**Nucleophosmin (Npm1), Mus musculus (entries 1 to 226 of 679)**

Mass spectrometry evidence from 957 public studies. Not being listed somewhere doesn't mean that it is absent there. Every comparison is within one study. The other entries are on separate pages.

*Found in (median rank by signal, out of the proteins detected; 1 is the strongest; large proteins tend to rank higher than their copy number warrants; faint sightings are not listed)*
- BMA3.1A7 cells — #6 of 5500 (1 study)
- CGR8 cells — #15 of 6000 (1 study)
- MEF cells — #14 of 5100 (1 study)
- gastruloids — #15 of 5000 (1 study)
- Pfa1 cells — #16 of 4100 (1 study)
- Th17 cells — #18 of 4600 (2 studies, 18 to 19)
- RIL-175 cells — #12 of 1900 (1 study)
- leukemia stem cells — #22 of 6100 (2 studies, 14 to 30)
- head — #22 of 5800 (1 study)
- preCFU-E bone marrow progenitors — #20 of 4400 (1 study)
- retinal progenitor cells — #21 of 4700 (1 study)
- embryonic stem cells — #22 of 4900 (26 studies, middle half 18 to 39)
- Neuro-2a cells — #23 of 5200 (4 studies, 12 to 28)
- activated splenocytes — #23 of 5000 (1 study)
- Renca cells — #10 of 920 (1 study)
- pancreatic cancer cells — #28 of 7100 (1 study)
- Pfa1 embryonic fibroblasts — #16 of 1900 (1 study)
- small cell lung cancer cells — #28 of 5700 (1 study)
- pluripotent stem cells — #31 of 7000 (1 study)
- mIMCD-3 cells — #26 of 5100 (2 studies, 21 to 32)
- primary myoblasts — #26 of 5000 (2 studies, 16 to 37)
- somites — #34 of 7500 (1 study)
- lymph node T cells — #33 of 7000 (1 study)
- posterior presomitic mesoderm — #35 of 7400 (1 study)
- splenic marginal zone B cells — #29 of 4900 (1 study)
- marginal zone B cells — #29 of 4900 (1 study)
- RAW264.7 cells (Mus musculus with Streptococcus suis) — #22 of 2800 (1 study)
- kidney medullary cells — #27 of 4200 (1 study)
- cortical projection neurons — #16 of 1400 (1 study)
- BV-2 cells — #33 of 6000 (5 studies, 5 to 53)
- spermatocytes — #38 of 7000 (1 study)
- anterior presomitic mesoderm — #40 of 7500 (1 study)
- pancreatic epithelial cells — #34 of 5400 (1 study)
- spermatogonia — #36 of 5900 (2 studies, 19 to 53)
- CLU177 cells — #30 of 4100 (1 study)
- mast cells — #40 of 6600 (1 study)
- cytotoxic T cells — #41 of 6600 (5 studies, 25 to 92)
- intestinal organoids — #35 of 4600 (3 studies, 28 to 49)
- neocortex — #38 of 5100 (1 study)
- RAW264.7 cells — #34 of 3800 (6 studies, 15 to 740)
- hematopoietic progenitor cells — #45 of 6600 (1 study)
- NIH-3T3 cells — #36 of 4100 (10 studies, middle half 30 to 48)
- Hoxb8 progenitor cells — #39 of 4800 (1 study)
- pre-B cells — #32 of 3000 (2 studies, 14 to 49)
- Hepa 1-6 cells — #47 of 6100 (2 studies, 40 to 54)
- spinal cord stem cell cultures — #43 of 4900 (1 study)
- blood progenitor cells — #56 of 8300 (1 study)
- Y1 cells — #36 of 3400 (1 study)
- CD8+ T cells — #50 of 6500 (15 studies, middle half 25 to 60)
- ML-1 cells — #52 of 7000 (1 study)
- LM3 cells — #50 of 5800 (1 study)
- pancreatic cancer organoids — #48 of 5100 (1 study)
- naive CD8+ T cells — #48 of 4700 (2 studies, 46 to 49)
- T-cell blasts — #46 of 4100 (1 study)
- fibroblasts — #58 of 6400 (2 studies, 25 to 90)
- skin fibroblasts — #55 of 5400 (1 study)
- neural stem cells — #46 of 3600 (4 studies, 7 to 280)
- blastocyst — #50 of 4200 (5 studies, 21 to 100)
- preMegE bone marrow progenitors — #51 of 4200 (1 study)
- CD4+ T cells — #62 of 6100 (9 studies, middle half 36 to 78)
- renal proximal tubule cells — #36 of 2000 (1 study)
- NCU10K cells — #48 of 3600 (1 study)
- IMG microglial cells — #72 of 7700 (2 studies, 71 to 73)
- activated B cells — #78 of 7800 (2 studies, 17 to 140)
- tenocytes — #71 of 6200 (1 study)
- LLC cells — #67 of 5500 (1 study)
- spleen B cells — #71 of 5900 (2 studies, 60 to 82)
- B16-F10 cells — #80 of 7400 (1 study)
- T cells — #66 of 5100 (4 studies, 42 to 190)
- E0771 cells — #74 of 6000 (1 study)
- immortalized bone marrow-derived macrophages — #64 of 4400 (5 studies, 10 to 130)
- activated T cells — #46 of 2300 (1 study)
- bone marrow inflammatory monocytes — #79 of 6700 (1 study)
- embryonic fibroblasts — #68 of 4800 (26 studies, middle half 30 to 110)
- AML cells — #74 of 5600 (1 study)
- cancer-associated fibroblasts — #75 of 5500 (1 study)
- sublingual gland — #63 of 3900 (1 study)
- AML12 cells — #65 of 4100 (3 studies, 51 to 120)
- KPK cells — #63 of 3700 (1 study)
- fetal liver HSPCs — #64 of 3800 (1 study)
- MutuDC cells — #85 of 6400 (1 study)
- lineage-negative bone marrow cells — #67 of 4000 (1 study)
- tail tendon — #56 of 2300 (1 study)
- spleen T cells — #68 of 3300 (1 study)
- osteoclasts — #69 of 3400 (1 study)
- neural progenitor cells — #58 of 2400 (3 studies, 26 to 120)
- Ba/F3 cells — #84 of 4900 (3 studies, 24 to 570)
- natural killer cells — #85 of 4600 (1 study)
- B cells — #97 of 6000 (3 studies, 80 to 150)
- EpH4 cells — #53 of 1800 (1 study)
- 3T3-L1 adipocytes — #68 of 3000 (1 study)
- neuroblastoma tumor — #110 of 8200 (2 studies, 97 to 130)
- forearm bone — #100 of 6400 (1 study)
- thymus — #110 of 7800 (3 studies, 81 to 120)
- MPC3 cells — #65 of 2500 (1 study)
- pelvis — #100 of 6100 (1 study)
- lung tumor-derived cells — #55 of 1800 (1 study)
- spinal cord neural stem cells — #95 of 5400 (1 study)
- ovary — #110 of 6900 (2 studies, 68 to 150)
- Hoxb8-FL cells — #67 of 2600 (1 study)
- muscle stem cells — #100 of 5900 (2 studies, 40 to 160)
- granulosa cells — #75 of 3200 (1 study)
- immortalized macrophages — #80 of 3400 (2 studies, 65 to 94)
- cardiac outflow tract — #120 of 6200 (1 study)
- cortical GFP-negative cells — #99 of 3900 (2 studies, 53 to 140)
- activated CD4+ T cells — #110 of 4600 (2 studies, 100 to 120)
- embryonic cerebral cortex — #130 of 6200 (2 studies, 42 to 210)
- liver-recruited macrophages — #110 of 4600 (1 study)
- Th2 cells — #140 of 7200 (2 studies, 7 to 270)
- peritoneal exudate cells — #110 of 4700 (1 study)
- dentate gyrus granule cell layer — #100 of 3700 (1 study)
- round spermatids — #130 of 6100 (2 studies, 120 to 140)
- cortical neurons (Mus musculus with West Nile virus) — #120 of 4800 (1 study)
- spleen — #130 of 6100 (13 studies, middle half 93 to 160)
- microglia — #130 of 5600 (10 studies, middle half 88 to 240)
- C2C12 myoblasts — #72 of 1700 (1 study)
- naive CD4+ T cells — #100 of 3500 (4 studies, 59 to 220)
- induced regulatory T cells — #110 of 3800 (1 study)
- mammary tumor cells — #93 of 2800 (2 studies, 46 to 140)
- iKras PDAC cells — #130 of 5100 (1 study)
- bEnd.3 cells — #130 of 5300 (2 studies, 50 to 210)
- bone marrow monocytes — #110 of 4100 (1 study)
- J774A.1 cells — #100 of 3200 (2 studies, 12 to 190)
- bone marrow stromal cells — #52 of 800 (1 study)
- muscle satellite cells — #96 of 2700 (1 study)
- KP-1 cells — #110 of 3600 (1 study)
- LSK hematopoietic stem and progenitor cells — #73 of 1500 (1 study)
- blood basophils — #120 of 3700 (1 study)
- spinal cord macrophages — #180 of 8400 (1 study)
- bone marrow pro/pre-B cells — #130 of 4200 (1 study)
- forebrain excitatory neurons — #140 of 4700 (1 study)
- cortical neurons — #140 of 4900 (9 studies, middle half 65 to 240)
- cultured microglia — #170 of 7000 (1 study)
- intestine — #160 of 6000 (4 studies, 88 to 340)
- large intestine — #180 of 7300 (1 study)
- cortical cultures — #110 of 2700 (2 studies, 13 to 200)
- PMJ2-R cells — #40 of 370 (1 study)
- small intestine — #160 of 6000 (2 studies, 42 to 280)
- γδT17 cells — #170 of 6100 (1 study)
- cardiac endothelial cells — #100 of 2100 (1 study)
- colon crypt stem cells — #87 of 1600 (1 study)
- neural retina — #170 of 6200 (2 studies, 88 to 260)
- CT26 cells — #100 of 2100 (1 study)
- pericytes — #160 of 5000 (1 study)
- B16 cells — #180 of 5600 (1 study)
- embryo head — #200 of 7400 (1 study)
- lung tumor — #170 of 5000 (2 studies, 53 to 290)
- cultured hippocampal neurons — #160 of 4400 (1 study)
- colon epithelium (Mus musculus with Citrobacter rodentium) — #200 of 6300 (1 study)
- MC3T3 cells — #54 of 480 (1 study)
- C2C12 cells — #210 of 7200 (1 study)
- back skin — #150 of 3600 (1 study)
- bone marrow — #130 of 2600 (5 studies, 96 to 230)
- Paneth cells — #170 of 4600 (1 study)
- intestinal epithelial cells — #220 of 7300 (1 study)
- calvarial osteoblasts — #180 of 4800 (1 study)
- cortical cultures (Mus musculus with Human alphaherpesvirus 1) — #170 of 4100 (1 study)
- MIN6 cells — #200 of 5600 (2 studies, 180 to 220)
- Paneth cells (Mus musculus with Salmonella enterica) — #180 of 4600 (1 study)
- inhibitory forebrain neurons — #170 of 3800 (1 study)
- paw skin — #230 of 6900 (2 studies, 150 to 310)
- intestinal crypt (Paneth cell-enriched) — #89 of 1000 (1 study)
- hematopoietic stem cells — #110 of 1500 (3 studies, 24 to 190)
- jejunum — #200 of 4500 (4 studies, 160 to 620)
- calvaria — #200 of 4600 (1 study)
- bone marrow-derived macrophages — #180 of 3600 (13 studies, middle half 130 to 360)
- cochlea — #120 of 1500 (1 study)
- lung adenocarcinoma cells — #230 of 5500 (1 study)
- forepaw — #180 of 3500 (1 study)
- stomach — #280 of 7700 (3 studies, 180 to 620)
- splenic CD4+ T cells — #130 of 1700 (1 study)
- pulmonary artery smooth muscle cells — #150 of 2200 (1 study)
- hepatocytes — #200 of 3900 (5 studies, 130 to 800)
- MH22a cells — #260 of 6300 (1 study)
- splenic red pulp macrophages — #260 of 6400 (1 study)
- submandibular gland — #210 of 3900 (1 study)
- rod photoreceptors — #110 of 1100 (1 study)
- cortical thymic epithelial cells — #190 of 2900 (1 study)
- monocytic MDSCs — #150 of 1900 (1 study)
- testis — #250 of 5200 (9 studies, middle half 97 to 270)
- glomerular endothelial cells — #220 of 4000 (1 study)
- primary neurons — #250 of 5000 (2 studies, 210 to 300)
- reprogrammed hepatocytes — #220 of 3800 (1 study)
- lens — #200 of 3100 (2 studies, 65 to 330)
- bone marrow-derived macrophages (Mus musculus with Mycobacterium avium) — #170 of 2100 (1 study)
- colon epithelial cells — #250 of 4700 (5 studies, 45 to 430)
- morula — #180 of 2400 (4 studies, 88 to 230)
- podocytes — #270 of 5500 (2 studies, 240 to 300)
- dorsal root ganglion macrophages — #160 of 1900 (1 study)
- preosteoclasts — #270 of 5600 (1 study)
- mesangial cells — #220 of 3500 (1 study)
- colon tuft cells — #110 of 830 (1 study)
- macrophages — #280 of 5500 (2 studies, 260 to 320)
- colon absorptive progenitor cells — #160 of 1600 (1 study)
- lymph node fibroblastic reticular cells — #210 of 2800 (1 study)
- Hoxb8-derived neutrophils — #250 of 3900 (1 study)
- intestinal dendritic cells — #95 of 580 (1 study)
- glomerulus — #260 of 4200 (5 studies, 170 to 1600)
- NSC-34 cells — #320 of 6300 (1 study)
- colon secretory progenitor cells — #140 of 1100 (1 study)
- bone marrow-derived dendritic cells — #220 of 2900 (2 studies, 180 to 270)
- retina — #230 of 3100 (15 studies, middle half 160 to 380)
- hippocampal CA pyramidal cell layer — #260 of 3800 (1 study)
- pancreas — #300 of 4800 (4 studies, 200 to 590)
- peritoneal mast cells — #300 of 4700 (1 study)
- intestinal crypts — #270 of 3800 (2 studies, 250 to 280)
- gastric epithelial cells — #290 of 4400 (1 study)
- N9 microglia — #350 of 6300 (1 study)
- gonadal adipose tissue — #360 of 6400 (1 study)
- colon enterocytes — #180 of 1500 (1 study)
- cecum — #300 of 4200 (1 study)
- GT1-7 cells — #280 of 3700 (1 study)
- cornea — #160 of 1100 (1 study)
- ileum (Mus musculus with Schistosoma mansoni) — #160 of 1100 (1 study)
- brain endothelial cells — #300 of 3700 (6 studies, 160 to 960)
- lung — #360 of 5000 (21 studies, middle half 280 to 450)
- bone marrow-derived dendritic cells (Mus musculus with Murine coronavirus) — #260 of 2600 (1 study)
- type II pneumocytes — #200 of 1600 (1 study)
- skin — #260 of 2600 (4 studies, 120 to 390)
- C2C12 myotubes — #320 of 3700 (4 studies, 240 to 440)
- ileum — #210 of 1600 (3 studies, 170 to 360)
- gonadal white adipocytes — #460 of 7600 (1 study)
- Hoxb8-derived macrophages — #380 of 5100 (2 studies, 300 to 470)
- colon — #320 of 3400 (11 studies, middle half 300 to 330)
- kidney tubules — #420 of 6100 (2 studies, 360 to 490)
- hepatoma cells — #510 of 8600 (1 study)